# Proteins released by human T98G glioblastoma cells into serum-free medium (rows 1–225 of 450)

T98G is a human glioblastoma cell line. Proteins were collected from its conditioned serum-free culture medium, precipitated, digested with trypsin and identified by label-free LC-MS/MS. The result is the set of proteins the cells secrete or shed.

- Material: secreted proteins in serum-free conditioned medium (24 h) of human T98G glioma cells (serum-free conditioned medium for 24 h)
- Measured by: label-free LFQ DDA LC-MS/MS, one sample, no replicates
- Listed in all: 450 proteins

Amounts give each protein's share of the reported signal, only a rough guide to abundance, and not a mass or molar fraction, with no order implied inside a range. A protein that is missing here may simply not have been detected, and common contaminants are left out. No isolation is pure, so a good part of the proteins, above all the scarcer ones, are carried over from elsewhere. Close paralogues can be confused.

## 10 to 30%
- COL6A3 – Collagen alpha-3(VI) chain | annotated in: secreted and extracellular space

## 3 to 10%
- FN1 – Fibronectin | annotated in: secreted and extracellular space
- GAPDH – Glyceraldehyde-3-phosphate dehydrogenase | annotated in: cytoplasm and cytosol
- TGFBI – Transforming growth factor-beta-induced protein ig-h3 | annotated in: secreted and extracellular space

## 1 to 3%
- ACTG1/ACTB – Actin, cytoplasmic 2 | annotated in: cytoplasm and cytoskeleton
- AKR1C1 – Aldo-keto reductase family 1 member C1 | annotated in: cytoplasm and cytosol
- C1R – Complement C1r subcomponent | annotated in: secreted and cell surface
- COL12A1 – Collagen alpha-1(XII) chain | annotated in: secreted and extracellular space
- COL1A2 – Collagen alpha-2(I) chain | annotated in: secreted and extracellular space
- COL6A1 – Collagen alpha-1(VI) chain | annotated in: secreted and extracellular space
- ENO1 – Alpha-enolase | annotated in: cytoplasm and cell membrane
- FLNA – Filamin-A | annotated in: cytoplasm and cell cortex
- HSPA8 – Heat shock cognate 71 kDa protein | annotated in: cytoplasm and melanosome
- IGFBP5 – Insulin-like growth factor-binding protein 5 | annotated in: secreted and cytoplasm
- LDHA – L-lactate dehydrogenase A chain | annotated in: cytoplasm
- LGALS3BP – Galectin-3-binding protein | annotated in: secreted and extracellular space
- MMP2 – 72 kDa type IV collagenase | annotated in: secreted and extracellular space
- PFN1 – Profilin-1 | annotated in: cytoplasm and cytoskeleton
- PGK1 – Phosphoglycerate kinase 1 | annotated in: cytoplasm and cytosol
- PKM – Pyruvate kinase PKM | annotated in: cytoplasm and nucleus
- PPIA – Peptidyl-prolyl cis-trans isomerase A | annotated in: cytoplasm and secreted
- PRDX1 – Peroxiredoxin-1 | annotated in: cytoplasm and melanosome
- SPARC – SPARC | annotated in: secreted and extracellular space
- TPI1 – Triosephosphate isomerase | annotated in: cytoplasm
- VIM – Vimentin | annotated in: cytoplasm and cytoskeleton

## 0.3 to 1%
- AKR1A1 – Aldo-keto reductase family 1 member A1 | annotated in: cytoplasm and cytosol
- AKR1B10 – Aldo-keto reductase family 1 member B10 | annotated in: lysosome and secreted
- ALDOA – Fructose-bisphosphate aldolase A | annotated in: cytoplasm and myofibril
- ANXA2/ANXA2P2 – Annexin A2 | annotated in: secreted and extracellular space
- ANXA5 – Annexin A5
- CD44 – CD44 antigen | annotated in: cell membrane and cell projection
- CLU – Clusterin | annotated in: secreted and cytoplasm
- CTSD – Cathepsin D | annotated in: lysosome and melanosome
- EEF1A1P5/EEF1A1 – Putative elongation factor 1-alpha-like 3 | annotated in: cytoplasm
- EEF1G – Elongation factor 1-gamma
- EEF2 – Elongation factor 2 | annotated in: cytoplasm and nucleus
- G6PD – Glucose-6-phosphate 1-dehydrogenase | annotated in: cytoplasm and cytosol
- GPI – Glucose-6-phosphate isomerase | annotated in: cytoplasm and secreted
- GSTP1 – Glutathione S-transferase P | annotated in: cytoplasm and mitochondrion
- HSP90AB1 – Heat shock protein HSP 90-beta | annotated in: cytoplasm and melanosome
- LAMA4 – Laminin subunit alpha-4 | annotated in: secreted and extracellular space
- LAMB1 – Laminin subunit beta-1 | annotated in: secreted and extracellular space
- LDHB – L-lactate dehydrogenase B chain | annotated in: cytoplasm and mitochondrion
- MIF – Macrophage migration inhibitory factor | annotated in: secreted and cytoplasm
- MSN – Moesin | annotated in: cell membrane and cytoplasm
- NQO1 – NAD(P)H dehydrogenase [quinone] 1 | annotated in: cytoplasm and cytosol
- PGD – 6-phosphogluconate dehydrogenase, decarboxylating | annotated in: cytoplasm
- PLOD1 – Procollagen-lysine,2-oxoglutarate 5-dioxygenase 1 | annotated in: rough endoplasmic reticulum membrane
- PLOD2 – Procollagen-lysine,2-oxoglutarate 5-dioxygenase 2
- TALDO1 – Transaldolase | annotated in: nucleus and cytoplasm
- TKT – Transketolase
- TNFRSF11B – Tumor necrosis factor receptor superfamily member 11B | annotated in: secreted
- TUBB – Tubulin beta chain | annotated in: cytoplasm and cytoskeleton
- TXN – Thioredoxin | annotated in: nucleus and cytoplasm
- YWHAZ – 14-3-3 protein zeta/delta | annotated in: cytoplasm and melanosome

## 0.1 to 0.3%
- ACTN4 – Alpha-actinin-4 | annotated in: nucleus and cytoplasm
- AGRN – Agrin | annotated in: secreted and extracellular space
- AKR1B1 – Aldo-keto reductase family 1 member B1 | annotated in: cytoplasm
- AKR1C2 – Aldo-keto reductase family 1 member C2 | annotated in: cytoplasm and cytosol
- AKR1C3 – Aldo-keto reductase family 1 member C3 | annotated in: cytoplasm
- ANXA1 – Annexin A1 | annotated in: nucleus and cytoplasm
- APP – Amyloid-beta precursor protein | annotated in: cell membrane and membrane
- C1S – Complement C1s subcomponent | annotated in: secreted and cell surface
- CENPF – Centromere protein F | annotated in: cytoplasm and perinuclear region
- CFL1 – Cofilin-1 | annotated in: nucleus and cytoplasm
- CLSTN1 – Calsyntenin-1 | annotated in: postsynaptic cell membrane and endoplasmic reticulum
- COL6A2 – Collagen alpha-2(VI) chain | annotated in: secreted and extracellular space
- DDX39B/DDX39A – Spliceosome RNA helicase DDX39B | annotated in: nucleus and cytoplasm
- EIF4A1/EIF4A2 – Eukaryotic initiation factor 4A-I | annotated in: cytoplasm and perinuclear region
- EIF5A/EIF5A2/EIF5AL1 – Eukaryotic translation initiation factor 5A-1 | annotated in: cytoplasm and nucleus
- GANAB – Neutral alpha-glucosidase AB | annotated in: endoplasmic reticulum and Golgi
- GDI2 – Rab GDP dissociation inhibitor beta | annotated in: cytoplasm and membrane
- H2AC14/H2AC12/H2AJ/… – Histone H2A type 1-J | annotated in: nucleus and chromosome
- H4C1 – Histone H4 | annotated in: nucleus and chromosome
- HNRNPA0 – Heterogeneous nuclear ribonucleoprotein A0 | annotated in: nucleus
- HNRNPA2B1 – Heterogeneous nuclear ribonucleoproteins A2/B1 | annotated in: nucleus and nucleoplasm
- HNRNPD – Heterogeneous nuclear ribonucleoprotein D0 | annotated in: nucleus and cytoplasm
- HSP90AA1 – Heat shock protein HSP 90-alpha | annotated in: nucleus and cytoplasm
- HSPA1B/HSPA1A – Heat shock 70 kDa protein 1B | annotated in: cytoplasm and cytoskeleton
- IGFBP7 – Insulin-like growth factor-binding protein 7 | annotated in: secreted
- LAMC1 – Laminin subunit gamma-1 | annotated in: secreted and extracellular space
- LGALS1 – Galectin-1 | annotated in: secreted and extracellular space
- LMNA – Prelamin-A/C | annotated in: nucleus and nucleoplasm
- MDH2 – Malate dehydrogenase, mitochondrial | annotated in: mitochondrion
- MMP1 – Interstitial collagenase | annotated in: secreted and extracellular space
- MYH9 – Myosin-9 | annotated in: cytoplasm and cytoskeleton
- MYL6 – Myosin light polypeptide 6
- NDRG1 – Protein NDRG1 | annotated in: cytoplasm and cytosol
- NME2/NME2P1 – Nucleoside diphosphate kinase B | annotated in: cytoplasm and cell projection
- NPM1 – Nucleophosmin | annotated in: nucleus and nucleolus
- NPTX1 – Neuronal pentraxin-1 | annotated in: secreted and cytoplasmic vesicle
- NUCB1 – Nucleobindin-1 | annotated in: Golgi and cytoplasm
- PARK7 – Parkinson disease protein 7 | annotated in: cell membrane and cytoplasm
- PCNA – Proliferating cell nuclear antigen | annotated in: nucleus
- PCOLCE – Procollagen C-endopeptidase enhancer 1 | annotated in: secreted
- PGAM1 – Phosphoglycerate mutase 1
- PLEC – Plectin | annotated in: cytoplasm and cytoskeleton
- PPIB – Peptidyl-prolyl cis-trans isomerase B | annotated in: virion and endoplasmic reticulum
- PRDX6 – Peroxiredoxin-6 | annotated in: cytoplasm and lysosome
- PROCR – Endothelial protein C receptor | annotated in: membrane
- PTGR1 – Prostaglandin reductase 1 | annotated in: cytoplasm
- PXDN – Peroxidasin homolog | annotated in: secreted and extracellular space
- QSOX1 – Sulfhydryl oxidase 1 | annotated in: Golgi and secreted
- TAGLN2 – Transgelin-2
- THBS1 – Thrombospondin-1 | annotated in: secreted and cell surface
- TIMP1 – Metalloproteinase inhibitor 1 | annotated in: secreted
- TPT1 – Translationally-controlled tumor protein | annotated in: cytoplasm
- TUBA1B/TUBA1C/TUBA1A/… – Tubulin alpha-1B chain | annotated in: cytoplasm and cytoskeleton
- TXNRD1 – Thioredoxin reductase 1, cytoplasmic | annotated in: cytoplasm and nucleus
- UCHL1 – Ubiquitin carboxyl-terminal hydrolase isozyme L1 | annotated in: cytoplasm and endoplasmic reticulum
- VCP – Transitional endoplasmic reticulum ATPase | annotated in: cytoplasm and cytosol

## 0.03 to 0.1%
- ACTN1 – Alpha-actinin-1 | annotated in: cytoplasm and cytoskeleton
- AHCY – Adenosylhomocysteinase | annotated in: cytoplasm and melanosome
- AHNAK – Neuroblast differentiation-associated protein AHNAK | annotated in: nucleus
- AKR7A2 – Aflatoxin B1 aldehyde reductase member 2 | annotated in: mitochondrion and Golgi
- ARF1/ARF3 – ADP-ribosylation factor 1 | annotated in: Golgi and synapse
- ATP6AP1 – V-type proton ATPase subunit S1 | annotated in: endoplasmic reticulum and cytoplasmic vesicle
- ATP6AP2 – Renin receptor | annotated in: endoplasmic reticulum and lysosome
- ATP6V1A – V-type proton ATPase catalytic subunit A | annotated in: cytoplasm and cytosol
- B2M – Beta-2-microglobulin | annotated in: secreted and cell surface
- B4GALT1 – Beta-1,4-galactosyltransferase 1 | annotated in: Golgi and cell membrane
- C3 – Complement C3 | annotated in: secreted and cell surface
- CAND1 – Cullin-associated NEDD8-dissociated protein 1 | annotated in: cytoplasm and nucleus
- CANX – Calnexin | annotated in: endoplasmic reticulum and mitochondrion
- CAPZB – F-actin-capping protein subunit beta | annotated in: cytoplasm and cytoskeleton
- CCT3 – T-complex protein 1 subunit gamma | annotated in: cytoplasm
- CCT8 – T-complex protein 1 subunit theta | annotated in: cytoplasm and cytoskeleton
- CHI3L1 – Chitinase-3-like protein 1 | annotated in: secreted and extracellular space
- CHID1 – Chitinase domain-containing protein 1 | annotated in: secreted and lysosome
- CLTC – Clathrin heavy chain 1 | annotated in: cytoplasmic vesicle membrane and membrane
- CMBL – Carboxymethylenebutenolidase homolog | annotated in: cytoplasm and cytosol
- COL18A1 – Collagen alpha-1(XVIII) chain | annotated in: secreted and extracellular space
- COL7A1 – Collagen alpha-1(VII) chain | annotated in: secreted and extracellular space
- CSE1L – Exportin-2 | annotated in: cytoplasm and nucleus
- CTSA – Lysosomal protective protein | annotated in: lysosome
- CYCS – Cytochrome c | annotated in: mitochondrion
- DAG1 – Dystroglycan 1 | annotated in: secreted and extracellular space
- DDX17 – Probable ATP-dependent RNA helicase DDX17 | annotated in: nucleus and nucleolus
- DPYSL2 – Dihydropyrimidinase-related protein 2 | annotated in: cytoplasm and cytosol
- ECM1 – Extracellular matrix protein 1 | annotated in: secreted and extracellular space
- EDIL3 – EGF-like repeat and discoidin I-like domain-containing protein 3 | annotated in: secreted
- EEF1D – Elongation factor 1-delta | annotated in: nucleus
- ETF1 – Eukaryotic peptide chain release factor subunit 1 | annotated in: cytoplasm
- FASN – Fatty acid synthase | annotated in: cytoplasm and melanosome
- FKBP4 – Peptidyl-prolyl cis-trans isomerase FKBP4 | annotated in: cytoplasm and cytosol
- FLNB – Filamin-B | annotated in: cytoplasm and cell cortex
- G3BP1 – Ras GTPase-activating protein-binding protein 1 | annotated in: cytoplasm and cytosol
- GBE1 – 1,4-alpha-glucan-branching enzyme
- GCLC – Glutamate--cysteine ligase catalytic subunit
- GMPS – GMP synthase [glutamine-hydrolyzing] | annotated in: cytoplasm and cytosol
- GOT2 – Aspartate aminotransferase, mitochondrial | annotated in: mitochondrion and cell membrane
- GSN – Gelsolin | annotated in: cytoplasm and cytoskeleton
- H2BC13/H2BC14/H2BC15/… – Histone H2B type 1-L | annotated in: nucleus and chromosome
- HEXA – Beta-hexosaminidase subunit alpha | annotated in: lysosome
- HEXB – Beta-hexosaminidase subunit beta | annotated in: lysosome and cytoplasmic vesicle
- HLA-A – HLA class I histocompatibility antigen, A alpha chain | annotated in: cell membrane and endoplasmic reticulum
- HMGB1 – High mobility group protein B1 | annotated in: nucleus and chromosome
- HNRNPA1/HNRNPA1L2 – Heterogeneous nuclear ribonucleoprotein A1 | annotated in: nucleus and cytoplasm
- HNRNPAB – Heterogeneous nuclear ribonucleoprotein A/B | annotated in: nucleus and cytoplasm
- HNRNPC – Heterogeneous nuclear ribonucleoproteins C1/C2 | annotated in: nucleus
- HNRNPK – Heterogeneous nuclear ribonucleoprotein K | annotated in: cytoplasm and nucleus
- HNRNPL – Heterogeneous nuclear ribonucleoprotein L | annotated in: nucleus and nucleoplasm
- HSP90B1 – Endoplasmin | annotated in: endoplasmic reticulum and sarcoplasmic reticulum lumen
- HSPA13 – Heat shock 70 kDa protein 13 | annotated in: microsome and endoplasmic reticulum
- HSPA5 – Endoplasmic reticulum chaperone BiP | annotated in: endoplasmic reticulum and melanosome
- HSPA9 – Stress-70 protein, mitochondrial | annotated in: mitochondrion and nucleus
- HSPB1 – Heat shock protein beta-1 | annotated in: cytoplasm and nucleus
- IGFBP2 – Insulin-like growth factor-binding protein 2 | annotated in: secreted
- IGFBP3 – Insulin-like growth factor-binding protein 3 | annotated in: secreted and nucleus
- IPO5 – Importin-5 | annotated in: cytoplasm and nucleus
- KPNB1 – Importin subunit beta-1 | annotated in: cytoplasm and nucleus
- LOX – Protein-lysine 6-oxidase | annotated in: secreted and extracellular space
- LOXL2 – Lysyl oxidase homolog 2 | annotated in: secreted and extracellular space
- LUM – Lumican | annotated in: secreted and extracellular space
- MMP3 – Stromelysin-1 | annotated in: secreted and extracellular space
- NAMPT – Nicotinamide phosphoribosyltransferase | annotated in: nucleus and cytoplasm
- NAP1L1 – Nucleosome assembly protein 1-like 1 | annotated in: nucleus and melanosome
- NCL – Nucleolin | annotated in: nucleus and nucleolus
- NID1 – Nidogen-1 | annotated in: secreted and extracellular space
- NPEPPS – Puromycin-sensitive aminopeptidase | annotated in: cytoplasm and cytosol
- OLA1 – Obg-like ATPase 1 | annotated in: cytoplasm and nucleus
- P4HB – Protein disulfide-isomerase | annotated in: endoplasmic reticulum and melanosome
- PA2G4 – Proliferation-associated protein 2G4 | annotated in: cytoplasm and nucleus
- PABPC1 – Polyadenylate-binding protein 1 | annotated in: cytoplasm and stress granule
- PCBP1 – Poly(rC)-binding protein 1 | annotated in: nucleus and cytoplasm
- PCBP2 – Poly(rC)-binding protein 2 | annotated in: nucleus and cytoplasm
- PDIA3 – Protein disulfide-isomerase A3 | annotated in: endoplasmic reticulum and melanosome
- PDXK – Pyridoxal kinase | annotated in: cytoplasm and cytosol
- PLOD3 – Multifunctional procollagen lysine hydroxylase and glycosyltransferase LH3 | annotated in: rough endoplasmic reticulum and endoplasmic reticulum
- PRSS23 – Serine protease 23 | annotated in: secreted
- PSAP – Prosaposin | annotated in: lysosome and secreted
- PSAT1 – Phosphoserine aminotransferase
- PTBP1 – Polypyrimidine tract-binding protein 1 | annotated in: nucleus
- RAN – GTP-binding nuclear protein Ran | annotated in: nucleus and cytoplasm
- RARRES1 – Retinoic acid receptor responder protein 1 | annotated in: membrane and secreted
- RBBP7/RBBP4 – Histone-binding protein RBBP7 | annotated in: nucleus
- RCN1 – Reticulocalbin-1 | annotated in: endoplasmic reticulum
- RPS16 – Small ribosomal subunit protein uS9 | annotated in: cytoplasm and nucleus
- RPS17 – Small ribosomal subunit protein eS17 | annotated in: cytoplasm and nucleus
- RPS18 – Small ribosomal subunit protein uS13 | annotated in: cytoplasm
- RPSA – Small ribosomal subunit protein uS2 | annotated in: cell membrane and cytoplasm
- SERPINB6 – Serpin B6 | annotated in: cytoplasm
- SERPINE2 – Glia-derived nexin | annotated in: secreted and extracellular space
- SET/SETSIP – Protein SET | annotated in: cytoplasm and cytosol
- SF3B3 – Splicing factor 3B subunit 3 | annotated in: nucleus
- SLC3A2 – Amino acid transporter heavy chain SLC3A2 | annotated in: apical cell membrane and cell membrane
- SND1 – Staphylococcal nuclease domain-containing protein 1 | annotated in: cytoplasm and nucleus
- SNRPF – Small nuclear ribonucleoprotein F | annotated in: cytoplasm and cytosol
- SOD1 – Superoxide dismutase [Cu-Zn] | annotated in: cytoplasm and nucleus
- SRGN – Serglycin | annotated in: cytoplasmic granule and cytolytic granule
- ST13/ST13P4/ST13P5 – Hsc70-interacting protein | annotated in: cytoplasm
- STIP1 – Stress-induced-phosphoprotein 1 | annotated in: cytoplasm and nucleus
- SYNCRIP – Heterogeneous nuclear ribonucleoprotein Q | annotated in: cytoplasm and microsome
- THY1 – Thy-1 membrane glycoprotein | annotated in: cell membrane
- TLN1 – Talin-1 | annotated in: cell projection and ruffle membrane
- TPM3 – Tropomyosin alpha-3 chain | annotated in: cytoplasm and cytoskeleton
- TPP1 – Tripeptidyl-peptidase 1 | annotated in: lysosome and melanosome
- TSKU – Tsukushi | annotated in: secreted
- U2AF2 – Splicing factor U2AF 65 kDa subunit | annotated in: nucleus
- UBA1 – Ubiquitin-like modifier-activating enzyme 1 | annotated in: cytoplasm and mitochondrion
- UGDH – UDP-glucose 6-dehydrogenase
- VCL – Vinculin | annotated in: cell membrane and cell junction
- WDR1 – WD repeat-containing protein 1 | annotated in: cytoplasm and cytoskeleton
- XPO1 – Exportin-1 | annotated in: cytoplasm and nucleus
- YWHAE – 14-3-3 protein epsilon | annotated in: nucleus and cytoplasm

Collagen VI alpha-3 leads the list, followed by fibronectin, with GAPDH and then TGFBI next. SPARC, IGFBP5 and MMP2 are also prominent, and osteoprotegerin (TNFRSF11B) appears further down. Glycolytic enzymes and oxidoreductases such as AKR1C1, AKR1B10 and NQO1 are cytoplasmic proteins. They most likely reach the medium through cell lysis or vesicle release rather than classical secretion.